## Homo sapiens CCDC90B Coiled-coil domain-containing protein 90B, mitochondrial (entries 1 to 223 of 446)

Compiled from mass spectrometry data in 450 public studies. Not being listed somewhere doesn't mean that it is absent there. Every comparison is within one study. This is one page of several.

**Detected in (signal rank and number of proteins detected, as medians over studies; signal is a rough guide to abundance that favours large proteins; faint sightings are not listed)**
iPSC-derived dopaminergic neurons: no. 1300 of 8800 (1 study)
pheochromocytoma cells: no. 1000 of 3600 (1 study)
valve interstitial cells: no. 1500 of 7600 (1 study)
proximal tubular epithelial cells: no. 1500 of 6400 (1 study)
interventricular septum: no. 1400 of 5400 (1 study)
hepatocyte-like cells: no. 1100 of 3300 (1 study)
bone marrow plasma cells: no. 1400 of 4900 (2 studies, 1100 to 1600)
sperm: no. 1400 of 5000 (5 studies, 1300 to 2800)
N/TERT-1 keratinocytes: no. 1600 of 6900 (1 study)
mammary xenograft tumor (Homo sapiens with Mus musculus): no. 1800 of 8100 (1 study)
pancreatic islets: no. 1600 of 5800 (2 studies, 1500 to 1600)
liver spheroids: no. 1600 of 5900 (1 study)
oocytes: no. 900 of 1900 (1 study)
exocrine pancreas: no. 1700 of 6700 (1 study)
skin-derived mast cells: no. 1300 of 4100 (1 study)
renal proximal tubular epithelial cells (Homo sapiens with BK polyomavirus): no. 1700 of 6400 (1 study)
Ewing sarcoma xenograft tumors (Homo sapiens with Mus musculus): no. 1600 of 5600 (1 study)
hepatocyte spheroids: no. 1200 of 3100 (1 study)
Hs 578T cells: no. 1700 of 5800 (1 study)
renal proximal tubular epithelial cells: no. 1800 of 6400 (1 study)
OVCAR-8 cells: no. 1800 of 6300 (2 studies, 680 to 2900)
OV231 cells: no. 1900 of 7200 (1 study)
bone marrow mesenchymal stromal cells: no. 1700 of 5800 (1 study)
AMO-1 cells: no. 1700 of 5300 (1 study)
heart left ventricle: no. 1900 of 6800 (2 studies, 1700 to 2100)
hepatic progenitor cells: no. 1400 of 3400 (1 study)
MCF7 and T47D cells: no. 2000 of 7400 (1 study)
prefrontal cortex: no. 2200 of 8500 (1 study)
left atrium: no. 1800 of 5300 (1 study)
LGG275 astrocytoma cells: no. 1800 of 5300 (1 study)
osteoblasts: no. 2100 of 7100 (1 study)
differentiated neural progenitor cells: no. 1900 of 5900 (1 study)
iPSC-derived neurons: no. 1900 of 5400 (2 studies, 1600 to 2200)
synovial membrane: no. 2100 of 7000 (1 study)
MDA-MB-468 cells: no. 2700 of 11000 (1 study)
SK-N-SH cells (Homo sapiens with Severe acute respiratory syndrome coronavirus 2): no. 1800 of 4600 (1 study)
right atrium: no. 1900 of 5200 (2 studies, 1700 to 2100)
bile duct: no. 1800 of 4600 (1 study)
OCI-Ly1 cells: no. 2400 of 7900 (1 study)
aortic smooth muscle cells: no. 1900 of 5300 (1 study)
THP-1 macrophages (Homo sapiens with Vaccinia virus): no. 2300 of 7200 (1 study)
hepatocytes: no. 1800 of 4100 (7 studies, 1300 to 2200)
iPSC-derived neural cells: no. 2500 of 8300 (1 study)
pancreatic duct-like organoids: no. 1800 of 4200 (1 study)
bone marrow mesenchymal stem cells: no. 2400 of 7100 (1 study)
iPSC-derived cardiomyocytes: no. 2200 of 6100 (6 studies, 1600 to 4100)
astrocytes: no. 2000 of 4800 (2 studies, 1500 to 2400)
granulosa cells: no. 2000 of 4600 (1 study)
GP2d cells: no. 2400 of 6700 (1 study)
tumor pericytes: no. 2200 of 5600 (1 study)
synovial fibroblasts: no. 2300 of 6000 (1 study)
ovarian clear cell carcinoma cells: no. 2300 of 6100 (1 study)
prostate cancer organoids: no. 2500 of 7100 (1 study)
foreskin fibroblasts: no. 2500 of 7200 (1 study)
occipital artery: no. 1900 of 4200 (1 study)
AGS cells: no. 2200 of 5200 (2 studies, 2000 to 2300)
cerebral cortex: no. 2200 of 5500 (3 studies, 1500 to 3300)
induced neurons: no. 2600 of 7600 (3 studies, 1100 to 4000)
PEO1 cells: no. 2400 of 6300 (1 study)
subcutaneous adipose tissue: no. 2100 of 4800 (2 studies, 1900 to 2300)
cultured adipocytes: no. 2400 of 6000 (1 study)
UM-UC-3 cells: no. 2200 of 5200 (1 study)
cortical organoids: no. 2300 of 5500 (2 studies, 2200 to 2500)
temporal cortex: no. 2200 of 4800 (2 studies, 1800 to 2600)
2-cell embryo: no. 2500 of 6100 (1 study)
SU.86.86 cells: no. 2800 of 7900 (1 study)
TT cells: no. 2900 of 8100 (1 study)
neural progenitor cells: no. 2800 of 7500 (2 studies, 1800 to 3800)
H1975 cells: no. 1800 of 3000 (1 study)
OMM2.5 cells: no. 1900 of 3400 (1 study)
CHME3 cells: no. 2000 of 3800 (1 study)
DAOY cells: no. 2700 of 7000 (1 study)
osteosarcoma cells: no. 2800 of 7100 (1 study)
kidney tubular epithelial cells: no. 3100 of 9200 (1 study)
ABC-1 cells: no. 1900 of 3300 (1 study)
T-ALL cells: no. 2300 of 4800 (2 studies, 1200 to 3500)
pancreas: no. 2600 of 6200 (3 studies, 1100 to 2900)
left ventricle: no. 2500 of 5600 (4 studies, 1800 to 3700)
RH36 cells: no. 2200 of 4300 (1 study)
induced hepatocytes: no. 2600 of 5900 (1 study)
MM.1S cells: no. 2800 of 6800 (2 studies, 2000 to 3600)
keratinocytes: no. 2300 of 4500 (2 studies, 2000 to 2500)
frontal cortex: no. 2100 of 3900 (2 studies, 1700 to 2600)
heart: no. 1900 of 3100 (2 studies, 1300 to 2500)
iPSC-derived cardiac cells: no. 2800 of 6800 (1 study)
EBC-1 cells: no. 2400 of 5000 (2 studies, 1600 to 3200)
myotubes: no. 2100 of 3700 (2 studies, 1700 to 2500)
mesangial cells: no. 2900 of 6800 (1 study)
temporal artery: no. 2200 of 4200 (1 study)
primary hepatocytes: no. 2600 of 5400 (2 studies, 1700 to 3500)
embryoid bodies: no. 3000 of 7200 (1 study)
LNCaP cells: no. 2800 of 6300 (3 studies, 1900 to 6100)
pancreatic neuroendocrine neoplasm: no. 2900 of 7000 (1 study)
blood platelets: no. 2300 of 4100 (1 study)
craniopharyngioma: no. 2100 of 3600 (1 study)
memory T cells: no. 2600 of 5500 (1 study)
OE19 cells: no. 2000 of 3200 (1 study)
testis: no. 2700 of 5700 (1 study)
lung: no. 3500 of 9800 (2 studies, 3300 to 3800)
pericytes (Homo sapiens with Human immunodeficiency virus 1 with Severe acute respiratory syndrome coronavirus 2): no. 2900 of 6500 (1 study)
hESC-derived organoids: no. 3000 of 7200 (1 study)
astrocytes (Homo sapiens with Severe acute respiratory syndrome coronavirus 2): no. 2700 of 5600 (1 study)
vertebra bone marrow: no. 2600 of 5400 (1 study)
left ventricle myocardium: no. 1900 of 2800 (1 study)
glioblastoma primary cells: no. 2000 of 3200 (1 study)
limbal epithelial stem cells: no. 2300 of 4100 (1 study)
leukemic stem/progenitor cells: no. 3200 of 7800 (1 study)
RC-K8 cells: no. 3200 of 7800 (1 study)
SK-MEL-28 cells: no. 3800 of 11000 (1 study)
colorectal adenoma: no. 2900 of 6300 (2 studies, 2600 to 3100)
cardiac organoids: no. 3000 of 6600 (1 study)
KYSE-270 cells: no. 3300 of 8300 (1 study)
SW1990 cells: no. 3100 of 7000 (1 study)
retinal pigment epithelium: no. 3100 of 7100 (1 study)
muscle-tendon tissue: no. 2000 of 3000 (1 study)
naive T cells: no. 2700 of 5400 (1 study)
pericytes (Homo sapiens with Severe acute respiratory syndrome coronavirus 2): no. 3000 of 6500 (1 study)
A549-hACE2 cells: no. 3000 of 6700 (1 study)
dermal fibroblasts: no. 2800 of 5400 (2 studies, 2600 to 2900)
skull: no. 2700 of 5100 (1 study)
pelvis: no. 2800 of 5400 (1 study)
SCaBER cells: no. 2700 of 5400 (1 study)
KGN cells: no. 2400 of 4100 (1 study)
colorectal tumor: no. 3800 of 10000 (1 study)
thyroid gland: no. 2400 of 4100 (2 studies, 2200 to 2600)
vertebra: no. 2800 of 5700 (1 study)
endothelial colony forming cells: no. 3400 of 8300 (1 study)
intestinal epithelial cell monolayers: no. 2800 of 5500 (1 study)
iPSC-derived neuronal cells: no. 3300 of 7600 (1 study)
pelvis bone marrow: no. 2800 of 5500 (1 study)
giant cell tumor of bone cells: no. 3200 of 7000 (1 study)
colon goblet cells: no. 3100 of 6800 (1 study)
LS1034 cells: no. 3400 of 7900 (1 study)
A549-hACE2 cells (Homo sapiens with Severe acute respiratory syndrome coronavirus 2): no. 3200 of 6700 (1 study)
cultured cancer cells: no. 3500 of 8300 (1 study)
brain: no. 2700 of 4900 (2 studies, 2400 to 3000)
patient-derived tumoroids: no. 3200 of 6600 (1 study)
prostate cancer cells: no. 3600 of 8400 (2 studies, 3500 to 3700)
exocrine pancreas parenchyma: no. 3000 of 5900 (1 study)
astrocytes (Homo sapiens with Human immunodeficiency virus 1 with Severe acute respiratory syndrome coronavirus 2): no. 2900 of 5600 (1 study)
ileum: no. 2400 of 3500 (1 study)
MEL202 R625G-DEG cells: no. 3500 of 7900 (1 study)
U2OS cells: no. 3200 of 6600 (11 studies, middle half 2600 to 3800)
T47D cells: no. 3200 of 6400 (2 studies, 2800 to 3600)
liver: no. 2800 of 4900 (12 studies, middle half 1900 to 3300)
HT-1080 cells: no. 3700 of 8500 (2 studies, 3500 to 3900)
iPSC-derived cardioids: no. 2700 of 4600 (1 study)
ME-1 cells: no. 3000 of 5800 (1 study)
RKO cells: no. 3200 of 6500 (2 studies, 2600 to 3800)
Calu-3 cells (Homo sapiens with Severe acute respiratory syndrome coronavirus 2): no. 3500 of 7400 (1 study)
white matter: no. 3300 of 6900 (1 study)
hepatic stellate cells: no. 3200 of 6400 (1 study)
transplanted colon organoids: no. 2800 of 4700 (1 study)
THP-1 macrophages: no. 3000 of 5600 (4 studies, 2300 to 3800)
induced pluripotent stem cells: no. 3600 of 7800 (5 studies, 3300 to 5200)
MRC-5 cells (Homo sapiens with Simian adenovirus Y25 with Severe acute respiratory syndrome coronavirus 2): no. 3100 of 5900 (1 study)
22Rv1 cells: no. 3200 of 6100 (2 studies, 2200 to 4100)
SW1463 cells: no. 3800 of 8600 (1 study)
peripheral blood mononuclear cells: no. 3200 of 6300 (2 studies, 2600 to 3800)
kidney: no. 2700 of 4500 (3 studies, 2500 to 4500)
cardiac endothelial cells: no. 3700 of 8400 (1 study)
fibroblasts: no. 3400 of 6800 (3 studies, 1800 to 4200)
organotypic epidermis: no. 3300 of 6700 (1 study)
COR-L24 cells: no. 3800 of 8500 (1 study)
HSMM-C3 cells: no. 2600 of 4100 (1 study)
MRC-5 cells: no. 3200 of 5900 (1 study)
SUM159PT cells: no. 3500 of 7200 (1 study)
monocyte-derived macrophages: no. 3100 of 5500 (2 studies, 3000 to 3100)
brain microvascular endothelial cells: no. 3200 of 5900 (2 studies, 2500 to 3800)
pericytes: no. 3300 of 6500 (1 study)
fibroblasts (Homo sapiens with human cytomegalovirus): no. 3400 of 6600 (1 study)
iPSC-derived midbrain dopaminergic neurons: no. 3400 of 6800 (2 studies, 3300 to 3600)
JJN-3 cells: no. 3800 of 8400 (1 study)
MKL-1 cells (Homo sapiens with Merkel cell polyomavirus): no. 2600 of 3900 (1 study)
bone marrow stromal stem cells: no. 2500 of 3700 (1 study)
ARPE-19 cells: no. 3800 of 8300 (1 study)
pancreatic stellate cells: no. 2700 of 4200 (1 study)
myocardium: no. 3300 of 6000 (1 study)
SNU-C5 cells (Homo sapiens with Escherichia coli): no. 4000 of 9100 (1 study)
SNU-C5 cells: no. 3800 of 8000 (1 study)
colon: no. 3200 of 5600 (2 studies, 1700 to 4600)
skin fibroblasts: no. 3200 of 5700 (3 studies, 2900 to 4300)
jejunal mucosa: no. 3400 of 6400 (1 study)
AML cells: no. 3300 of 6000 (3 studies, 3200 to 4600)
SW480 cells: no. 3700 of 7700 (4 studies, 2100 to 5900)
CD4+ T cells: no. 3700 of 7700 (1 study)
iPSC-derived macrophages: no. 4100 of 9100 (1 study)
iPSC-derived retinal pigment epithelium: no. 3700 of 7600 (1 study)
HK-2 cells (Homo sapiens with Severe acute respiratory syndrome coronavirus 2): no. 2800 of 4300 (1 study)
hTERT RPE-1 cells: no. 3600 of 7100 (1 study)
colon organoids: no. 3700 of 7500 (1 study)
mobilized peripheral blood CD34+ cells: no. 3900 of 8300 (1 study)
WaGa cells (Homo sapiens with Merkel cell polyomavirus): no. 2800 of 4200 (1 study)
kidney cortex: no. 3400 of 6200 (1 study)
SH-SY5Y cells: no. 4100 of 9000 (6 studies, 3000 to 5700)
K029A cells: no. 3600 of 6600 (1 study)
MIA PaCa-2 cells: no. 3600 of 6900 (4 studies, 2400 to 4800)
soleus muscle: no. 3300 of 5800 (1 study)
A549 cells (Homo sapiens with Simian adenovirus Y25 with Severe acute respiratory syndrome coronavirus 2): no. 3500 of 6400 (1 study)
stem cell-derived islets: no. 3000 of 4700 (1 study)
MCF-7 cells: no. 3600 of 6900 (13 studies, middle half 2500 to 4100)
Merkel cell carcinoma xenograft tumor (Homo sapiens with Mus musculus): no. 4600 of 11000 (1 study)
skull bone marrow: no. 2900 of 4300 (1 study)
peripheral blood leukocytes: no. 2800 of 4100 (1 study)
lung endothelial cells: no. 4100 of 8500 (1 study)
CD4+CCR6+ T cells: no. 3100 of 5000 (1 study)
liver sinusoidal endothelial cells: no. 3700 of 6800 (1 study)
patient-derived glioblastoma cells: no. 2800 of 4100 (1 study)
enteroids: no. 3500 of 6300 (1 study)
adrenal gland: no. 3300 of 5600 (2 studies, 1600 to 5100)
MDA-MB-231 cells: no. 3700 of 7000 (9 studies, middle half 3500 to 4400)
U-87 MG cells: no. 3800 of 7400 (1 study)
iPSC-derived microglia: no. 3600 of 6500 (1 study)
Ramos cells: no. 3700 of 6600 (1 study)
breast tumor: no. 3700 of 6700 (1 study)
skin tumor: no. 3600 of 6500 (1 study)
H441 cells: no. 3900 of 7600 (3 studies, 1500 to 5100)
microglia: no. 3900 of 7200 (1 study)
K562 cells: no. 3800 of 6900 (9 studies, middle half 3600 to 4400)
GAMG cells: no. 3800 of 7000 (2 studies, 3100 to 4500)
A549 cells (Homo sapiens with Influenza A virus): no. 4300 of 8800 (2 studies, 3600 to 4900)
cultured breast cell line: no. 3800 of 6900 (1 study)
tumor: no. 3600 of 6200 (1 study)